## Protein content of mouse liver from saline-injected control mice (1 to 274 of 4935)

Adult mice received an intravenous injection of saline and served as controls in a study that silenced ceramide synthase 2 in hepatocytes. In the treated mice, silencing used an antisense oligonucleotide conjugated to N-acetylgalactosamine, which targets it to hepatocytes through the asialoglycoprotein receptor. Ceramide synthase 2 makes very-long-chain ceramides, lipids linked to cardiometabolic disease. Whole liver pieces were lysed, digested and measured by tandem mass tag mass spectrometry.

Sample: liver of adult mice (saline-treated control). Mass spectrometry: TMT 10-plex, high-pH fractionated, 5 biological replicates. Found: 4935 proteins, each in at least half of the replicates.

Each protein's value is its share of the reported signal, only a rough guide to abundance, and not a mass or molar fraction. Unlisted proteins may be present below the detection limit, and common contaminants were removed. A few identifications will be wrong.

| rank | gene name | name | abundance (ppm) |
| --- | --- | --- | --- |
| 1 | Cps1 | Carbamoyl-phosphate synthase [ammonia], mitochondrial | 49000 |
| 2 | Ass1 | Argininosuccinate synthase | 17000 |
| 3 | Bhmt | Betaine--homocysteine S-methyltransferase 1 | 12000 |
| 4 | Aldob | Fructose-bisphosphate aldolase B | 11000 |
| 5 | Fabp1 | Fatty acid-binding protein, liver | 10000 |
| 6 | Gstm1 | Glutathione S-transferase Mu 1 | 10000 |
| 7 | Glud1 | Glutamate dehydrogenase 1, mitochondrial | 8400 |
| 8 | Acaa2 | 3-ketoacyl-CoA thiolase, mitochondrial | 7500 |
| 9 | Atp5f1a | ATP synthase F(1) complex subunit alpha, mitochondrial | 7400 |
| 10 | Rgn | Regucalcin | 6800 |
| 11 | Ahcy | Adenosylhomocysteinase | 6700 |
| 12 | Actg1 | Actin, cytoplasmic 2 | 6500 |
| 13 | Cat | Catalase | 6500 |
| 14 | Aldh1l1 | Cytosolic 10-formyltetrahydrofolate dehydrogenase | 6300 |
| 15 | P4hb | Protein disulfide-isomerase | 6200 |
| 16 | Alb | Albumin | 6100 |
| 17 | Aldh4a1 | Delta-1-pyrroline-5-carboxylate dehydrogenase, mitochondrial | 5800 |
| 18 | Hba | Hemoglobin subunit alpha | 5200 |
| 19 | Gapdh | Glyceraldehyde-3-phosphate dehydrogenase | 4800 |
| 20 | Akr1c6 | Estradiol 17 beta-dehydrogenase 5 | 4500 |
| 21 | Atp5f1b | ATP synthase F(1) complex catalytic subunit beta, mitochondrial | 4500 |
| 22 | Got2 | Aspartate aminotransferase, mitochondrial | 4300 |
| 23 | Prdx1 | Peroxiredoxin-1 | 4300 |
| 24 | Ca3 | Carbonic anhydrase 3 | 4300 |
| 25 | Fasn | Fatty acid synthase | 4100 |
| 26 | Eef1a1 | Elongation factor 1-alpha 1 | 4100 |
| 27 | Adh1 | Alcohol dehydrogenase 1 | 4000 |
| 28 | Krt18 | Keratin, type I cytoskeletal 18 | 3900 |
| 29 | Gsta3 | Glutathione S-transferase A3 | 3900 |
| 30 | Hbb-b1/Hbb-b2 | Hemoglobin subunit beta-1 | 3800 |
| 31 | Asl | Argininosuccinate lyase | 3700 |
| 32 | Pygl | Glycogen phosphorylase, liver form | 3700 |
| 33 | Krt8 | Keratin, type II cytoskeletal 8 | 3600 |
| 34 | Hspa5 | Endoplasmic reticulum chaperone BiP | 3600 |
| 35 | Aldh2 | Aldehyde dehydrogenase, mitochondrial | 3600 |
| 36 | Hadha | Trifunctional enzyme subunit alpha, mitochondrial | 3500 |
| 37 | Hpd | 4-hydroxyphenylpyruvate dioxygenase | 3200 |
| 38 | Hspd1 | 60 kDa heat shock protein, mitochondrial | 3200 |
| 39 | Sardh | Sarcosine dehydrogenase, mitochondrial | 3200 |
| 40 | Pgk1 | Phosphoglycerate kinase 1 | 3100 |
| 41 | Gnmt | Glycine N-methyltransferase | 3100 |
| 42 | Otc | Ornithine transcarbamylase, mitochondrial | 3000 |
| 43 | Aldh1a1 | Aldehyde dehydrogenase 1A1 | 2900 |
| 44 | Fbp1 | Fructose-1,6-bisphosphatase 1 | 2800 |
| 45 | Hsp90b1 | Endoplasmin | 2700 |
| 46 | Idh1 | Isocitrate dehydrogenase [NADP] cytoplasmic | 2700 |
| 47 | Slc25a5 | ADP/ATP translocase 2 | 2700 |
| 48 | Pc | Pyruvate carboxylase, mitochondrial | 2700 |
| 49 | Eno1 | Alpha-enolase | 2600 |
| 50 | Eef2 | Elongation factor 2 | 2600 |
| 51 | Myh9 | Myosin-9 | 2600 |
| 52 | Hspa8 | Heat shock cognate 71 kDa protein | 2500 |
| 53 | Sord | Sorbitol dehydrogenase | 2500 |
| 54 | Glul | Glutamine synthetase | 2500 |
| 55 | Dbi | Acyl-CoA-binding protein | 2400 |
| 56 | Hspa9 | Stress-70 protein, mitochondrial | 2400 |
| 57 | Arg1 | Arginase-1 | 2400 |
| 58 | Hmgcs2 | Hydroxymethylglutaryl-CoA synthase, mitochondrial | 2300 |
| 59 | Mthfd1 | C-1-tetrahydrofolate synthase, cytoplasmic | 2300 |
| 60 | Dmgdh | Dimethylglycine dehydrogenase, mitochondrial | 2300 |
| 61 | Ces1d | Carboxylesterase 1D | 2200 |
| 62 | Scp2 | Sterol carrier protein 2 | 2200 |
| 63 | Mdh2 | Malate dehydrogenase, mitochondrial | 2100 |
| 64 | Selenbp1 | Methanethiol oxidase | 2100 |
| 65 | Rida | 2-iminobutanoate/2-iminopropanoate deaminase | 2000 |
| 66 | H2bc7/H2bc12/H2bc4/… | Histone H2B type 1-F/J/L | 2000 |
| 67 | Hadh | Hydroxyacyl-coenzyme A dehydrogenase, mitochondrial | 2000 |
| 68 | Aass | Alpha-aminoadipic semialdehyde synthase, mitochondrial | 2000 |
| 69 | Sptan1 | Spectrin alpha chain, non-erythrocytic 1 | 2000 |
| 70 | Acly | ATP-citrate synthase | 2000 |
| 71 | C3 | Complement C3 | 2000 |
| 72 | Actn4 | Alpha-actinin-4 | 2000 |
| 73 | Aldh6a1 | Methylmalonate-semialdehyde/malonate-semialdehyde dehydrogenase [acylating], mitochondrial | 2000 |
| 74 | Rrbp1 | Ribosome-binding protein 1 | 2000 |
| 75 | Acat1 | Acetyl-CoA acetyltransferase, mitochondrial | 1900 |
| 76 | Mat1a | S-adenosylmethionine synthase isoform type-1 | 1900 |
| 77 | Hsp90ab1 | Heat shock protein HSP 90-beta | 1900 |
| 78 | Ppia | Peptidyl-prolyl cis-trans isomerase A | 1900 |
| 79 | Suclg2 | Succinate--CoA ligase [GDP-forming] subunit beta, mitochondrial | 1800 |
| 80 | Rps3 | Small ribosomal subunit protein uS3 | 1800 |
| 81 | Uroc1 | Urocanate hydratase | 1800 |
| 82 | Mdh1 | Malate dehydrogenase, cytoplasmic | 1800 |
| 83 | Ugt1a9 | UDP-glucuronosyltransferase 1A9 | 1800 |
| 84 | Ugp2 | UTP--glucose-1-phosphate uridylyltransferase | 1800 |
| 85 | Canx | Calnexin | 1800 |
| 86 | Ndufa4 | Cytochrome c oxidase subunit NDUFA4 | 1700 |
| 87 | Acox1 | Peroxisomal acyl-coenzyme A oxidase 1 | 1700 |
| 88 | Hdlbp | Vigilin | 1700 |
| 89 | Hal | Histidine ammonia-lyase | 1700 |
| 90 | Pdia3 | Protein disulfide-isomerase A3 | 1700 |
| 91 | Uqcrc2 | Cytochrome b-c1 complex subunit 2, mitochondrial | 1700 |
| 92 | Aco1 | Cytoplasmic aconitate hydratase | 1700 |
| 93 | Acsl1 | Long-chain-fatty-acid--CoA ligase 1 | 1700 |
| 94 | Haao | 3-hydroxyanthranilate 3,4-dioxygenase | 1700 |
| 95 | Acsl5 | Long-chain-fatty-acid--CoA ligase 5 | 1600 |
| 96 | Tkfc | Triokinase/FMN cyclase | 1600 |
| 97 | Anxa6 | Annexin A6 | 1600 |
| 98 | Etfa | Electron transfer flavoprotein subunit alpha, mitochondrial | 1600 |
| 99 | Sec14l2 | SEC14-like protein 2 | 1600 |
| 100 | Pklr | Pyruvate kinase PKLR | 1600 |
| 101 | Aco2 | Aconitate hydratase, mitochondrial | 1600 |
| 102 | Nnt | NAD(P) transhydrogenase, mitochondrial | 1500 |
| 103 | Fmo5 | Flavin-containing monooxygenase 5 | 1500 |
| 104 | Echs1 | Enoyl-CoA hydratase, mitochondrial | 1500 |
| 105 | Acsf2 | Medium-chain acyl-CoA ligase ACSF2, mitochondrial | 1500 |
| 106 | Iqgap2 | Ras GTPase-activating-like protein IQGAP2 | 1500 |
| 107 | Cyp2c50 | Cytochrome P450 2C50 | 1500 |
| 108 | Inmt | Indolethylamine N-methyltransferase | 1500 |
| 109 | Atp5po | ATP synthase peripheral stalk subunit OSCP, mitochondrial | 1500 |
| 110 | Tkt | Transketolase | 1500 |
| 111 | Tuba1a/Tuba3a | Tubulin alpha-1A chain | 1500 |
| 112 | Pdia4 | Protein disulfide-isomerase A4 | 1500 |
| 113 | H3-3a/H3-5 | Histone H3.3 | 1500 |
| 114 | Cltc | Clathrin heavy chain 1 | 1500 |
| 115 | Fh | Fumarate hydratase, mitochondrial | 1500 |
| 116 | Rdh7 | Retinol dehydrogenase 7 | 1400 |
| 117 | Ehhadh | Peroxisomal bifunctional enzyme | 1400 |
| 118 | Ywhae | 14-3-3 protein epsilon | 1400 |
| 119 | Lap3 | Cytosol aminopeptidase | 1400 |
| 120 | Sod1 | Superoxide dismutase [Cu-Zn] | 1400 |
| 121 | Glo1 | Lactoylglutathione lyase | 1400 |
| 122 | Mttp | Microsomal triglyceride transfer protein large subunit | 1400 |
| 123 | Etfdh | Electron transfer flavoprotein-ubiquinone oxidoreductase, mitochondrial | 1400 |
| 124 | Sdha | Succinate dehydrogenase [ubiquinone] flavoprotein subunit, mitochondrial | 1400 |
| 125 | Rpl15 | Large ribosomal subunit protein eL15 | 1400 |
| 126 | Tf | Serotransferrin | 1400 |
| 127 | Aldh7a1 | Alpha-aminoadipic semialdehyde dehydrogenase | 1400 |
| 128 | Etfb | Electron transfer flavoprotein subunit beta | 1300 |
| 129 | Uqcrc1 | Cytochrome b-c1 complex subunit 1, mitochondrial | 1300 |
| 130 | Plec | Plectin | 1300 |
| 131 | Actc1/Acta2/Actg2 | Actin, alpha cardiac muscle 1 | 1300 |
| 132 | Gulo | L-gulonolactone oxidase | 1300 |
| 133 | Gpd1 | Glycerol-3-phosphate dehydrogenase [NAD(+)], cytoplasmic | 1300 |
| 134 | Rpn1 | Dolichyl-diphosphooligosaccharide--protein glycosyltransferase subunit 1 | 1300 |
| 135 | Aldh8a1 | 2-aminomuconic semialdehyde dehydrogenase | 1300 |
| 136 | Atp5f1d | ATP synthase F(1) complex subunit delta, mitochondrial | 1300 |
| 137 | Uox | Uricase | 1300 |
| 138 | Cyp2e1 | Cytochrome P450 2E1 | 1300 |
| 139 | Sdhb | Succinate dehydrogenase [ubiquinone] iron-sulfur subunit, mitochondrial | 1300 |
| 140 | Pzp | Pregnancy zone protein | 1300 |
| 141 | Dync1h1 | Cytoplasmic dynein 1 heavy chain 1 | 1300 |
| 142 | Lrpprc | Leucine-rich PPR motif-containing protein, mitochondrial | 1300 |
| 143 | Apoa1 | Apolipoprotein A-I | 1300 |
| 144 | Rps2 | Small ribosomal subunit protein uS5 | 1200 |
| 145 | Calr | Calreticulin | 1200 |
| 146 | Cox6c | Cytochrome c oxidase subunit 6C | 1200 |
| 147 | Rps19 | Small ribosomal subunit protein eS19 | 1200 |
| 148 | Shmt1 | Serine hydroxymethyltransferase, cytosolic | 1200 |
| 149 | Rdx | Radixin | 1200 |
| 150 | Tln1 | Talin-1 | 1200 |
| 151 | Hsd17b4 | Peroxisomal multifunctional enzyme type 2 | 1200 |
| 152 | Vcp | Transitional endoplasmic reticulum ATPase | 1200 |
| 153 | Rps11 | Small ribosomal subunit protein uS17 | 1200 |
| 154 | Aldh1b1 | Aldehyde dehydrogenase X, mitochondrial | 1200 |
| 155 | Ces1f | Carboxylesterase 1F | 1200 |
| 156 | Rpl7 | Large ribosomal subunit protein uL30 | 1200 |
| 157 | Gpx1 | Glutathione peroxidase 1 | 1200 |
| 158 | Ephx2 | Bifunctional epoxide hydrolase 2 | 1200 |
| 159 | Pgm1 | Phosphoglucomutase-1 | 1200 |
| 160 | Fah | Fumarylacetoacetase | 1100 |
| 161 | Adk | Adenosine kinase | 1100 |
| 162 | Dpyd | Dihydropyrimidine dehydrogenase [NADP(+)] | 1100 |
| 163 | Acadvl | Very long-chain specific acyl-CoA dehydrogenase, mitochondrial | 1100 |
| 164 | Prdx6 | Peroxiredoxin-6 | 1100 |
| 165 | Acadl | Long-chain specific acyl-CoA dehydrogenase, mitochondrial | 1100 |
| 166 | Immt | MICOS complex subunit Mic60 | 1100 |
| 167 | Acadm | Medium-chain specific acyl-CoA dehydrogenase, mitochondrial | 1100 |
| 168 | Hsd11b1 | 11-beta-hydroxysteroid dehydrogenase 1 | 1100 |
| 169 | Hnrnpa2b1 | Heterogeneous nuclear ribonucleoproteins A2/B1 | 1100 |
| 170 | Atp5pb | ATP synthase peripheral stalk subunit b, mitochondrial | 1100 |
| 171 | Adh5 | Alcohol dehydrogenase class-3 | 1100 |
| 172 | Sucla2 | Succinate--CoA ligase [ADP-forming] subunit beta, mitochondrial | 1100 |
| 173 | Oat | Ornithine aminotransferase, mitochondrial | 1100 |
| 174 | Vcl | Vinculin | 1100 |
| 175 | Acat2 | Acetyl-CoA acetyltransferase, cytosolic | 1100 |
| 176 | Pah | Phenylalanine-4-hydroxylase | 1100 |
| 177 | Rpl3 | Large ribosomal subunit protein uL3 | 1100 |
| 178 | Abcd3 | ATP-binding cassette sub-family D member 3 | 1100 |
| 179 | Acaa1a | 3-ketoacyl-CoA thiolase A, peroxisomal | 1000 |
| 180 | Tmt1b | Thiol S-methyltransferase TMT1B | 1000 |
| 181 | Slc25a13 | Electrogenic aspartate/glutamate antiporter SLC25A13, mitochondrial | 1000 |
| 182 | Hadhb | Trifunctional enzyme subunit beta, mitochondrial | 1000 |
| 183 | Me1 | NADP-dependent malic enzyme | 1000 |
| 184 | Ptms | Parathymosin | 1000 |
| 185 | Akr1a1 | Aldo-keto reductase family 1 member A1 | 1000 |
| 186 | Por | NADPH--cytochrome P450 reductase | 1000 |
| 187 | Sptbn1 | Spectrin beta chain, non-erythrocytic 1 | 1000 |
| 188 | Hspa4 | Heat shock 70 kDa protein 4 | 1000 |
| 189 | Cbr1 | Carbonyl reductase [NADPH] 1 | 1000 |
| 190 | Nme2 | Nucleoside diphosphate kinase B | 1000 |
| 191 | Sod2 | Superoxide dismutase [Mn], mitochondrial | 1000 |
| 192 | Mtarc2 | Mitochondrial amidoxime reducing component 2 | 1000 |
| 193 | Prodh2 | Hydroxyproline dehydrogenase | 1000 |
| 194 | Snd1 | Staphylococcal nuclease domain-containing protein 1 | 1000 |
| 195 | Cyp2d26 | Cytochrome P450 2D26 | 980 |
| 196 | Got1 | Aspartate aminotransferase, cytoplasmic | 980 |
| 197 | Eprs1 | Bifunctional glutamate/proline--tRNA ligase | 980 |
| 198 | Slc27a2 | Long-chain fatty acid transport protein 2 | 970 |
| 199 | Cyp2a12 | Cytochrome P450 2A12 | 970 |
| 200 | Rps9 | Small ribosomal subunit protein uS4 | 970 |
| 201 | Flnb | Filamin-B | 960 |
| 202 | Ivd | Isovaleryl-CoA dehydrogenase, mitochondrial | 960 |
| 203 | Gstm2 | Glutathione S-transferase Mu 2 | 950 |
| 204 | Rpl5 | Large ribosomal subunit protein uL18 | 940 |
| 205 | Gstp1/Gstp2 | Glutathione S-transferase P 1 | 940 |
| 206 | Vim | Vimentin | 930 |
| 207 | Atp1a1 | Sodium/potassium-transporting ATPase subunit alpha-1 | 930 |
| 208 | Phb1 | Prohibitin 1 | 920 |
| 209 | Dbt | Lipoamide acyltransferase component of branched-chain alpha-keto acid dehydrogenase complex, mitochondrial | 920 |
| 210 | Rpl23a | Large ribosomal subunit protein uL23 | 890 |
| 211 | Atp5pf | ATP synthase peripheral stalk subunit F6, mitochondrial | 890 |
| 212 | Pbld1 | Phenazine biosynthesis-like domain-containing protein 1 | 890 |
| 213 | Tufm | Elongation factor Tu, mitochondrial | 890 |
| 214 | Ndrg2 | Protein NDRG2 | 880 |
| 215 | Ncl | Nucleolin | 880 |
| 216 | H2aj/H2ac20/Hist2h2aa1/… | Histone H2A.J | 870 |
| 217 | Ces1 | Liver carboxylesterase 1 | 870 |
| 218 | Rpl21 | Large ribosomal subunit protein eL21 | 870 |
| 219 | Eif4a1 | Eukaryotic initiation factor 4A-I | 860 |
| 220 | Slc27a5 | Long-chain fatty acid transport protein 5 | 860 |
| 221 | Uba1 | Ubiquitin-like modifier-activating enzyme 1 | 860 |
| 222 | Cyp3a11 | Cytochrome P450 3A11 | 850 |
| 223 | Fdps | Farnesyl pyrophosphate synthase | 850 |
| 224 | Cyb5r3 | NADH-cytochrome b5 reductase 3 | 850 |
| 225 | Agxt | Alanine--glyoxylate aminotransferase | 850 |
| 226 | Cyp2a5 | Cytochrome P450 2A5 | 840 |
| 227 | Glyat | Glycine N-acyltransferase | 840 |
| 228 | Anxa5 | Annexin A5 | 840 |
| 229 | Pfn1 | Profilin-1 | 840 |
| 230 | Pcca | Propionyl-CoA carboxylase alpha chain, mitochondrial | 840 |
| 231 | Tpi1 | Triosephosphate isomerase | 830 |
| 232 | Ldha | L-lactate dehydrogenase A chain | 830 |
| 233 | Cyp1a2 | Cytochrome P450 1A2 | 830 |
| 234 | Aldh3a2 | Aldehyde dehydrogenase family 3 member A2 | 830 |
| 235 | Rpl18 | Large ribosomal subunit protein eL18 | 820 |
| 236 | Hyou1 | Hypoxia up-regulated protein 1 | 820 |
| 237 | Vwa8 | von Willebrand factor A domain-containing protein 8 | 820 |
| 238 | Rpl8 | Large ribosomal subunit protein uL2 | 820 |
| 239 | Mup2 | Major urinary protein 2 | 820 |
| 240 | Rack1 | Small ribosomal subunit protein RACK1 | 810 |
| 241 | Atp2a2 | Sarcoplasmic/endoplasmic reticulum calcium ATPase 2 | 810 |
| 242 | Tars1 | Threonine--tRNA ligase 1, cytoplasmic | 810 |
| 243 | H4c1 | Histone H4 | 810 |
| 244 | Gpt | Alanine aminotransferase 1 | 810 |
| 245 | Cyp27a1 | Sterol 26-hydroxylase, mitochondrial | 800 |
| 246 | Tpm1 | Tropomyosin alpha-1 chain | 800 |
| 247 | Ndufs1 | NADH-ubiquinone oxidoreductase 75 kDa subunit, mitochondrial | 790 |
| 248 | Gpi | Glucose-6-phosphate isomerase | 790 |
| 249 | Hacl1 | 2-hydroxyacyl-CoA lyase 1 | 790 |
| 250 | Cfl1 | Cofilin-1 | 790 |
| 251 | Gcdh | Glutaryl-CoA dehydrogenase, mitochondrial | 780 |
| 252 | Qdpr | Dihydropteridine reductase | 770 |
| 253 | Acaca | Acetyl-CoA carboxylase 1 | 770 |
| 254 | Tubb4b/Tubb4a | Tubulin beta-4B chain | 770 |
| 255 | Ttc36 | Tetratricopeptide repeat protein 36 | 770 |
| 256 | Atp5pd | ATP synthase peripheral stalk subunit d, mitochondrial | 770 |
| 257 | Pnp | Purine nucleoside phosphorylase | 760 |
| 258 | Chdh | Choline dehydrogenase, mitochondrial | 760 |
| 259 | Acads | Short-chain specific acyl-CoA dehydrogenase, mitochondrial | 760 |
| 260 | Mug1 | Murinoglobulin-1 | 760 |
| 261 | Dpys | Dihydropyrimidinase | 760 |
| 262 | Eif3a | Eukaryotic translation initiation factor 3 subunit A | 760 |
| 263 | Rpl6 | Large ribosomal subunit protein eL6 | 760 |
| 264 | Ftcd | Formimidoyltransferase-cyclodeaminase | 750 |
| 265 | Rps10 | Small ribosomal subunit protein eS10 | 750 |
| 266 | Copa | Coatomer subunit alpha | 750 |
| 267 | Taldo1 | Transaldolase | 750 |
| 268 | Hmgcl | Hydroxymethylglutaryl-CoA lyase, mitochondrial | 750 |
| 269 | Cth | Cystathionine gamma-lyase | 740 |
| 270 | Uqcrfs1 | Cytochrome b-c1 complex subunit Rieske, mitochondrial | 740 |
| 271 | Stip1 | Stress-induced-phosphoprotein 1 | 740 |
| 272 | Ephx1 | Epoxide hydrolase 1 | 740 |
| 273 | Aifm1 | Apoptosis-inducing factor 1, mitochondrial | 740 |
| 274 | Akr1d1 | Aldo-keto reductase family 1 member D1 | 740 |

Urea-cycle enzymes lead the list, with carbamoyl-phosphate synthase 1 first, followed by argininosuccinate synthase, and with ornithine transcarbamylase and argininosuccinate lyase also high. Methyl-group metabolism is prominent as well, through betaine-homocysteine methyltransferase, adenosylhomocysteinase and glycine N-methyltransferase, all typical of hepatocytes. Hemoglobin chains rank near the top because liver tissue retains blood. Values are each protein's share of the total measured signal, not absolute amounts.